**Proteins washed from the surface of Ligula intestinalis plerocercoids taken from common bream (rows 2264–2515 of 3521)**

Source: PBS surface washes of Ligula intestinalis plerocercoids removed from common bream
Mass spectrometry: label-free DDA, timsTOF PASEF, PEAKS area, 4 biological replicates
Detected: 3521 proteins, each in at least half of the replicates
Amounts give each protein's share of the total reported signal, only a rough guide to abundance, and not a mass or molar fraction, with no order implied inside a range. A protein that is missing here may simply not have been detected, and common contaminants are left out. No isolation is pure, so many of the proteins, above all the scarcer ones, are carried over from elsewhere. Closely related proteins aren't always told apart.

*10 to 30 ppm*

| Gene | Protein | Matched species |
| --- | --- | --- |
| A0A0R3T4Q2 | Actin-related protein 2/3 complex subunit 4 | Rodentolepis nana |
| A0A183T036 | Eukaryotic translation initiation factor 3 subunit E | Schistocephalus solidus |
| A0A183TBV3 | Glyoxalase domain-containing protein 4 | Schistocephalus solidus |
| A0A183TCG3 | tRNA-synt_1d domain-containing protein | Schistocephalus solidus |
| A0A183TG78 | Leukocyte elastase inhibitor | Schistocephalus solidus |
| A0A183TJM8 | Acetyl-CoA hydrolase | Schistocephalus solidus |
| A0A5K3EHT8 | Eukaryotic translation initiation factor 3 subunit A | Mesocestoides corti |
| A0A5K3EJH7 | Eukaryotic translation initiation factor 3 subunit A | Mesocestoides corti |
| A0A5K3EWX8 | Methyltransf_25 domain-containing protein | Mesocestoides corti |
| A0A5K3F6V7 | MPN domain-containing protein | Mesocestoides corti |
| A0A5K3F8L0 | Ribosomal_L18e/L15P domain-containing protein | Mesocestoides corti |
| A0A5K3FN61 | Calmodulin | Mesocestoides corti |
| ABCE1 | ATP-binding cassette sub-family E member 1 | Schistocephalus solidus |
| ATHL1 | Acid trehalase-like protein 1 | Schistocephalus solidus |
| CAT2 | 4-hydroxybutyrate coenzyme A transferase | Schistocephalus solidus |
| COPG2 | Coatomer subunit gamma-2 | Schistocephalus solidus |
| DILT_LOCUS10085 | Adenylosuccinate lyase C-terminal domain-containing protein | Dibothriocephalus latus |
| DILT_LOCUS10583 | HIT domain-containing protein | Dibothriocephalus latus |
| DILT_LOCUS11445 | Coatomer subunit delta | Dibothriocephalus latus |
| DILT_LOCUS11725 | Uncharacterized protein | Dibothriocephalus latus |
| DILT_LOCUS11787 | RRM domain-containing protein | Dibothriocephalus latus |
| DILT_LOCUS11857 | RNA helicase | Dibothriocephalus latus |
| DILT_LOCUS12349 | Uncharacterized protein | Dibothriocephalus latus |
| DILT_LOCUS12403 | Ig-like domain-containing protein | Dibothriocephalus latus |
| DILT_LOCUS13580 | Thioredoxin domain-containing protein 9 | Dibothriocephalus latus |
| DILT_LOCUS13766 | Cytosol aminopeptidase domain-containing protein | Dibothriocephalus latus |
| DILT_LOCUS13984 | U2A'/phosphoprotein 32 family A C-terminal domain-containing protein | Dibothriocephalus latus |
| DILT_LOCUS14340 | W2 domain-containing protein | Dibothriocephalus latus |
| DILT_LOCUS14956 | USP domain-containing protein | Dibothriocephalus latus |
| DILT_LOCUS15609 | Uncharacterized protein | Dibothriocephalus latus |
| DILT_LOCUS1575 | Carboxylesterase type B domain-containing protein | Dibothriocephalus latus |
| DILT_LOCUS16158 | Uncharacterized protein | Dibothriocephalus latus |
| DILT_LOCUS17327 | t-SNARE coiled-coil homology domain-containing protein | Dibothriocephalus latus |
| DILT_LOCUS17367 | Orotidine 5'-phosphate decarboxylase domain-containing protein | Dibothriocephalus latus |
| DILT_LOCUS18122 | Cystatin domain-containing protein | Dibothriocephalus latus |
| DILT_LOCUS19751 | Ras-related protein Rab-7a | Dibothriocephalus latus |
| DILT_LOCUS2182 | BRO1 domain-containing protein | Dibothriocephalus latus |
| DILT_LOCUS2975 | Aspartate aminotransferase | Dibothriocephalus latus |
| DILT_LOCUS3514 | Coatomer subunit beta | Dibothriocephalus latus |
| DILT_LOCUS3664 | deoxyribose-phosphate aldolase | Dibothriocephalus latus |
| DILT_LOCUS4003 | Ig-like domain-containing protein | Dibothriocephalus latus |
| DILT_LOCUS4099 | Ig-like domain-containing protein | Dibothriocephalus latus |
| DILT_LOCUS4107 | Fibrillar collagen NC1 domain-containing protein | Dibothriocephalus latus |
| DILT_LOCUS5125 | Uncharacterized protein | Dibothriocephalus latus |
| DILT_LOCUS5349 | Importin N-terminal domain-containing protein | Dibothriocephalus latus |
| DILT_LOCUS6385 | N-acetyl-D-glucosamine kinase | Dibothriocephalus latus |
| DILT_LOCUS6566 | ATPase V1 complex subunit H C-terminal domain-containing protein | Dibothriocephalus latus |
| DILT_LOCUS7068 | Ig-like domain-containing protein | Dibothriocephalus latus |
| DILT_LOCUS7173 | Proliferating cell nuclear antigen | Dibothriocephalus latus |
| DILT_LOCUS7664 | LTD domain-containing protein | Dibothriocephalus latus |
| DILT_LOCUS7672 | Eukaryotic translation initiation factor 3 subunit L | Dibothriocephalus latus |
| DILT_LOCUS7679 | Enolase | Dibothriocephalus latus |
| DILT_LOCUS7797 | Dynein light chain | Dibothriocephalus latus |
| DILT_LOCUS8066 | Uncharacterized protein | Dibothriocephalus latus |
| DILT_LOCUS8243 | Uncharacterized protein | Dibothriocephalus latus |
| DILT_LOCUS8528 | THIF-type NAD/FAD binding fold domain-containing protein | Dibothriocephalus latus |
| DILT_LOCUS9081 | PCI domain-containing protein | Dibothriocephalus latus |
| DILT_LOCUS9258 | Ubiquitin thioesterase OTU1 | Dibothriocephalus latus |
| DILT_LOCUS9452 | Uncharacterized protein | Dibothriocephalus latus |
| DILT_LOCUS9525 | Major vault protein shoulder domain-containing protein | Dibothriocephalus latus |
| DILT_LOCUS97 | EPS8 spectrin-like domain-containing protein | Dibothriocephalus latus |
| DILT_LOCUS9850 | Uncharacterized protein | Dibothriocephalus latus |
| DX39B | RNA helicase | Schistocephalus solidus |
| EgrG_000366900 | Heat shock protein 70 | Echinococcus granulosus |
| EgrG_000771600 | Cat eye syndrome critical region protein 5 | Echinococcus granulosus |
| EgrG_000887400 | 60S ribosomal protein L7a | Echinococcus granulosus |
| EgrG_000959900 | Glutamine synthetase | Echinococcus granulosus |
| EGR_00380 | Cat eye syndrome critical region protein | Echinococcus granulosus |
| EGR_02120 | Glutamine synthetase | Echinococcus granulosus |
| EGR_02885 | Protein arginine N methyltransferase 8 | Echinococcus granulosus |
| EGR_03358 | DnaJ subfamily B member | Echinococcus granulosus |
| EGR_04682 | 26S proteasome non-ATPase regulatory subunit 7 | Echinococcus granulosus |
| EGR_04797 | non-specific serine/threonine protein kinase | Echinococcus granulosus |
| EGR_05556 | Proteasome subunit alpha type | Echinococcus granulosus |
| EGR_06323 | Eukaryotic translation initiation factor 3 | Echinococcus granulosus |
| EGR_10560 | Heat shock protein HSP 90-alpha | Echinococcus granulosus |
| EHD1 | EH domain-containing protein 1 | Schistocephalus solidus |
| EmuJ_000556100 | 60S ribosomal protein L23a | Echinococcus multilocularis |
| EmuJ_000687300 | 26S proteasome non ATPase regulatory subunit 7 | Echinococcus multilocularis |
| EmuJ_000771600 | Cat eye syndrome critical region protein 5 | Echinococcus multilocularis |
| EmuJ_000959900 | Glutamine synthetase | Echinococcus multilocularis |
| ERP60 | Protein disulfide-isomerase | Schistocephalus solidus |
| GLNA | Glutamine synthetase | Schistocephalus solidus |
| GLOD4 | Glyoxalase domain-containing protein 4 | Schistocephalus solidus |
| HDID_LOCUS1324 | Heterogeneous nuclear ribonucleoprotein K | Hymenolepis diminuta |
| HDID_LOCUS1432 | RRM domain-containing protein | Hymenolepis diminuta |
| HDID_LOCUS3686 | Cell division control protein 42 homolog | Hymenolepis diminuta |
| HDID_LOCUS4067 | non-specific serine/threonine protein kinase | Hymenolepis diminuta |
| HDID_LOCUS7955 | Ornithine aminotransferase | Hymenolepis diminuta |
| HDID_LOCUS86 | 60S ribosomal protein L32 | Hymenolepis diminuta |
| HDID_LOCUS9304 | Succinate dehydrogenase [ubiquinone] iron-sulfur subunit, mitochondrial | Hymenolepis diminuta |
| HNAJ_LOCUS1259 | Serine/arginine-rich splicing factor 4 | Rodentolepis nana |
| HNAJ_LOCUS2039 | Actin-related protein 2/3 complex subunit 4 | Rodentolepis nana |
| HNAJ_LOCUS5034 | Proteasome subunit alpha type | Rodentolepis nana |
| HNAJ_LOCUS7286 | 60S ribosomal protein L32 | Rodentolepis nana |
| IDHP | Isocitrate dehydrogenase | Schistocephalus solidus |
| IF2B | Eukaryotic translation initiation factor 2 subunit 2 | Schistocephalus solidus |
| ILEU | Leukocyte elastase inhibitor | Schistocephalus solidus |
| MCOS_LOCUS1180 | RNA helicase | Mesocestoides corti |
| MCOS_LOCUS2739 | non-specific serine/threonine protein kinase | Mesocestoides corti |
| MCOS_LOCUS3207 | OBG-type G domain-containing protein | Mesocestoides corti |
| MCOS_LOCUS5595 | PCI domain-containing protein | Mesocestoides corti |
| MCOS_LOCUS6826 | Proliferating cell nuclear antigen | Mesocestoides corti |
| MCOS_LOCUS8237 | Prefoldin subunit 2 | Mesocestoides corti |
| MCOS_LOCUS9378 | EF-hand domain-containing protein | Mesocestoides corti |
| MEMO1 | Protein MEMO1 | Schistocephalus solidus |
| NPC2 | Epididymal secretory protein E1 | Schistocephalus solidus |
| OAT | Ornithine aminotransferase | Schistocephalus solidus |
| PCNA | Proliferating cell nuclear antigen | Schistocephalus solidus |
| pepck | phosphoenolpyruvate carboxykinase (GTP) | Taenia laticollis |
| PKHA9 | Glycolipid transfer protein domain-containing protein | Schistocephalus solidus |
| PLBL2 | Phospholipase B-like | Schistocephalus solidus |
| PNPO | pyridoxal 5'-phosphate synthase | Schistocephalus solidus |
| PSA1 | Proteasome subunit alpha type | Schistocephalus solidus |
| Q0PP69 | Fast muscle troponin | Pimephales promelas |
| R3I93_000226 | Toll-interacting protein | Phoxinus phoxinus |
| R3I93_000577 | chymotrypsin | Phoxinus phoxinus |
| R3I93_000642 | Nucleosome assembly protein 1-like 4 | Phoxinus phoxinus |
| R3I93_000690 | Ras-related protein Rab-8B | Phoxinus phoxinus |
| R3I93_000838 | Prefoldin subunit 3 | Phoxinus phoxinus |
| R3I93_001338 | Ras-related C3 botulinum toxin substrate 1 | Phoxinus phoxinus |
| R3I93_001460 | TOM1-like protein 2 | Phoxinus phoxinus |
| R3I93_001488 | ATP synthase subunit d, mitochondrial | Phoxinus phoxinus |
| R3I93_001514 | Rho GTPase-activating protein 17 | Phoxinus phoxinus |
| R3I93_001677 | Developmentally regulated GTP binding protein 2 | Phoxinus phoxinus |
| R3I93_001712 | Formin-like protein 1 | Phoxinus phoxinus |
| R3I93_001742 | PCI domain-containing protein | Phoxinus phoxinus |
| R3I93_001766 | PCI domain-containing protein | Phoxinus phoxinus |
| R3I93_001969 | Enoyl-CoA delta isomerase 1, mitochondrial | Phoxinus phoxinus |
| R3I93_002054 | Major vault protein | Phoxinus phoxinus |
| R3I93_002060 | Nuclear protein 1 | Phoxinus phoxinus |
| R3I93_002244 | Elongation factor Tu | Phoxinus phoxinus |
| R3I93_002316 | cAMP-dependent protein kinase catalytic subunit alpha | Phoxinus phoxinus |
| R3I93_002636 | Malic enzyme | Phoxinus phoxinus |
| R3I93_002720 | Mitogen-activated protein kinase | Phoxinus phoxinus |
| R3I93_003676 | Uncharacterized protein | Phoxinus phoxinus |
| R3I93_004023 | Dehydrogenase/reductase SDR family member 11 | Phoxinus phoxinus |
| R3I93_004040 | VOC domain-containing protein | Phoxinus phoxinus |
| R3I93_004501 | Signal peptidase complex subunit 2 | Phoxinus phoxinus |
| R3I93_004896 | Pyridoxal kinase | Phoxinus phoxinus |
| R3I93_004909 | Splicing factor U2AF 35 kDa subunit | Phoxinus phoxinus |
| R3I93_005378 | EF-hand domain-containing protein | Phoxinus phoxinus |
| R3I93_005473 | Uncharacterized protein | Phoxinus phoxinus |
| R3I93_006365 | UDP-N-acetylglucosamine 2-epimerase domain-containing protein | Phoxinus phoxinus |
| R3I93_006508 | Bifunctional purine biosynthesis protein ATIC | Phoxinus phoxinus |
| R3I93_007849 | Trans-1,2-dihydrobenzene-1,2-diol dehydrogenase | Phoxinus phoxinus |
| R3I93_008212 | Sulfatase N-terminal domain-containing protein | Phoxinus phoxinus |
| R3I93_008754 | Zyxin | Phoxinus phoxinus |
| R3I93_008873 | Splicing factor U2AF subunit | Phoxinus phoxinus |
| R3I93_009150 | Lamin | Phoxinus phoxinus |
| R3I93_009670 | Phosphatase phospho2 | Phoxinus phoxinus |
| R3I93_009759 | Regucalcin | Phoxinus phoxinus |
| R3I93_010151 | UDP-N-acetylhexosamine pyrophosphorylase | Phoxinus phoxinus |
| R3I93_010442 | 14-3-3 domain-containing protein | Phoxinus phoxinus |
| R3I93_011012 | CAAX prenyl protease | Phoxinus phoxinus |
| R3I93_011452 | PX domain-containing protein | Phoxinus phoxinus |
| R3I93_011567 | A kinase-anchoring proteins AKAP-5 and AKAP-12 calmodulin (CaM)-binding domain-containing protein | Phoxinus phoxinus |
| R3I93_012238 | Collagen alpha-1(XII) chain | Phoxinus phoxinus |
| R3I93_012382 | Pleckstrin | Phoxinus phoxinus |
| R3I93_012726 | small monomeric GTPase | Phoxinus phoxinus |
| R3I93_012816 | Vinculin | Phoxinus phoxinus |
| R3I93_012818 | Adenosine kinase | Phoxinus phoxinus |
| R3I93_012922 | Thioredoxin-dependent peroxide reductase, mitochondrial | Phoxinus phoxinus |
| R3I93_013262 | Non-selective voltage-gated ion channel VDAC3 | Phoxinus phoxinus |
| R3I93_013317 | Dihydropyrimidinase-related protein 2 | Phoxinus phoxinus |
| R3I93_013376 | Endoplasmic reticulum transmembrane protein | Phoxinus phoxinus |
| R3I93_013815 | Activating signal cointegrator 1 complex subunit 3 | Phoxinus phoxinus |
| R3I93_014407 | Carboxylic ester hydrolase | Phoxinus phoxinus |
| R3I93_015042 | Serine/threonine-protein phosphatase | Phoxinus phoxinus |
| R3I93_015218 | UBC core domain-containing protein | Phoxinus phoxinus |
| R3I93_015362 | Achaete scute target 1 | Phoxinus phoxinus |
| R3I93_015560 | ADF-H domain-containing protein | Phoxinus phoxinus |
| R3I93_015617 | GOLD domain-containing protein | Phoxinus phoxinus |
| R3I93_015699 | C-terminal binding protein 1 | Phoxinus phoxinus |
| R3I93_015768 | Ribose-phosphate pyrophosphokinase 1 | Phoxinus phoxinus |
| R3I93_016220 | Proteasome assembly chaperone 2 | Phoxinus phoxinus |
| R3I93_016727 | NECAP PHear domain-containing protein | Phoxinus phoxinus |
| R3I93_017058 | Signal transducer and activator of transcription | Phoxinus phoxinus |
| R3I93_017474 | Cystatin fetuin-B-type domain-containing protein | Phoxinus phoxinus |
| R3I93_017560 | COP9 signalosome complex subunit 3 | Phoxinus phoxinus |
| R3I93_018506 | N-terminal amino-acid N(alpha)-acetyltransferase NatA | Phoxinus phoxinus |
| R3I93_018557 | Microtubule-associated protein RP/EB family member 1 | Phoxinus phoxinus |
| R3I93_019199 | Dimethylargininase | Phoxinus phoxinus |
| R3I93_019618 | Decorin | Phoxinus phoxinus |
| R3I93_020086 | ADP-ribosylation factor | Phoxinus phoxinus |
| R3I93_020480 | Ras-related protein Rab-7a | Phoxinus phoxinus |
| R3I93_020722 | UBC core domain-containing protein | Phoxinus phoxinus |
| R3I93_020833 | RRM domain-containing protein | Phoxinus phoxinus |
| R3I93_020854 | protein-tyrosine-phosphatase | Phoxinus phoxinus |
| R3I93_020925 | Transcriptional activator protein Pur-beta | Phoxinus phoxinus |
| R3I93_021770 | UBC core domain-containing protein | Phoxinus phoxinus |
| R3I93_022724 | 26S proteasome non-ATPase regulatory subunit 13 | Phoxinus phoxinus |
| RAB10 | Ras-related protein Rab-10 | Schistocephalus solidus |
| RHG01 | Rho GTPase-activating protein 1 | Schistocephalus solidus |
| RL23 | Large ribosomal subunit protein uL14 | Schistocephalus solidus |
| RS32 | 40S ribosomal protein S3 | Schistocephalus solidus |
| RTCB | RNA-splicing ligase RtcB homolog | Schistocephalus solidus |
| SC23A | Protein transport protein SEC23 | Schistocephalus solidus |
| SNX3 | Sorting nexin-3 | Schistocephalus solidus |
| SSLN_LOCUS11757 | CS domain-containing protein | Schistocephalus solidus |
| SSLN_LOCUS12035 | Coatomer subunit gamma | Schistocephalus solidus |
| SSLN_LOCUS12485 | Vacuolar protein sorting-associated protein 35 | Schistocephalus solidus |
| SSLN_LOCUS13951 | VOC domain-containing protein | Schistocephalus solidus |
| SSLN_LOCUS14158 | Uncharacterized protein | Schistocephalus solidus |
| SSLN_LOCUS14345 | Proteasome subunit alpha type-1 | Schistocephalus solidus |
| SSLN_LOCUS14541 | COP9 signalosome complex subunit 4 | Schistocephalus solidus |
| SSLN_LOCUS14643 | Enolase | Schistocephalus solidus |
| SSLN_LOCUS15241 | Ornithine aminotransferase | Schistocephalus solidus |
| SSLN_LOCUS15476 | Serpin domain-containing protein | Schistocephalus solidus |
| SSLN_LOCUS15867 | Protein transport protein SEC23 | Schistocephalus solidus |
| SSLN_LOCUS16286 | Capsid protein | Schistocephalus solidus |
| SSLN_LOCUS16676 | Uncharacterized protein | Schistocephalus solidus |
| SSLN_LOCUS18159 | ERAP1_C domain-containing protein | Schistocephalus solidus |
| SSLN_LOCUS18241 | Protein disulfide-isomerase | Schistocephalus solidus |
| SSLN_LOCUS18359 | Eukaryotic translation initiation factor 2 subunit 2 | Schistocephalus solidus |
| SSLN_LOCUS2532 | NTP_transferase domain-containing protein | Schistocephalus solidus |
| SSLN_LOCUS2676 | PCI domain-containing protein | Schistocephalus solidus |
| SSLN_LOCUS3581 | Vta1 domain-containing protein | Schistocephalus solidus |
| SSLN_LOCUS430 | 40S ribosomal protein S6 | Schistocephalus solidus |
| SSLN_LOCUS5174 | NSFL1 cofactor p47 | Schistocephalus solidus |
| SSLN_LOCUS5183 | Peptidase M16 N-terminal domain-containing protein | Schistocephalus solidus |
| SSLN_LOCUS6212 | Lamin | Schistocephalus solidus |
| SSLN_LOCUS6841 | Rho GTPase-activating protein 1 | Schistocephalus solidus |
| SSLN_LOCUS6965 | Ras-associating domain-containing protein | Schistocephalus solidus |
| SSLN_LOCUS7099 | Ras-GEF domain-containing protein | Schistocephalus solidus |
| SSLN_LOCUS9452 | WD_REPEATS_REGION domain-containing protein | Schistocephalus solidus |
| SSLN_LOCUS9594 | I/LWEQ domain-containing protein | Schistocephalus solidus |
| SSLN_LOCUS9834 | Eukaryotic translation initiation factor 3 subunit E | Schistocephalus solidus |
| SYHC | histidine--tRNA ligase | Schistocephalus solidus |
| TASK_LOCUS4043 | PCI domain-containing protein | Taenia asiatica |
| TASK_LOCUS4049 | Succinate dehydrogenase [ubiquinone] flavoprotein subunit, mitochondrial | Taenia asiatica |
| TASK_LOCUS447 | non-specific serine/threonine protein kinase | Taenia asiatica |
| TASK_LOCUS5404 | MPN domain-containing protein | Taenia asiatica |
| TASK_LOCUS8833 | Protein disulfide-isomerase | Taenia asiatica |
| TASK_LOCUS9708 | Cat eye syndrome critical region protein 5 | Taenia asiatica |
| TR108478 | ABC transporter domain-containing protein | Schistocephalus solidus |
| TR126618 | Enolase | Schistocephalus solidus |
| TR129647 | PCI domain-containing protein | Schistocephalus solidus |
| TR137296 | Nucleotidyl transferase domain-containing protein | Schistocephalus solidus |
| TR139532 | Mitogen-activated protein kinase | Schistocephalus solidus |
| TR145199 | Uncharacterized protein | Schistocephalus solidus |
| TR152530 | Vacuolar protein sorting-associated protein VTA1 homolog | Schistocephalus solidus |
| TR159347 | Calnexin | Schistocephalus solidus |
| TR165035 | COP9 signalosome complex subunit 4 | Schistocephalus solidus |
| TR96085 | Non-specific serine/threonine protein kinase | Schistocephalus solidus |
| TR99920 | MSP domain-containing protein | Schistocephalus solidus |
| TTAC_LOCUS10279 | MPN domain-containing protein | Hydatigena taeniaeformis |
| TTAC_LOCUS1224 | Cat eye syndrome critical region protein 5 | Hydatigena taeniaeformis |
| TTAC_LOCUS8465 | Peroxidase | Hydatigena taeniaeformis |
| TTAC_LOCUS9422 | Eukaryotic translation initiation factor 3 subunit A | Hydatigena taeniaeformis |
| TXND9 | Thioredoxin domain-containing protein 9 | Schistocephalus solidus |
| VPS35 | Vacuolar protein sorting-associated protein 35 | Schistocephalus solidus |